**Flavobacterium johnsoniae peptidylprolyl isomerase (Fjoh_2368) [A5FHC0]**

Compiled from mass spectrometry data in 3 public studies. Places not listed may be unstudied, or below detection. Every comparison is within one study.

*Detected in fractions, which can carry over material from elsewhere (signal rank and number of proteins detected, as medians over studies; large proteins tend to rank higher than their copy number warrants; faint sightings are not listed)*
- cultured cells, membranes | #74 of 1700 (2 studies, 63 to 86)
- cultured cells, outer membrane | #300 of 1800 (1 study)
- cultured cells, soluble fraction | #680 of 2400 (1 study)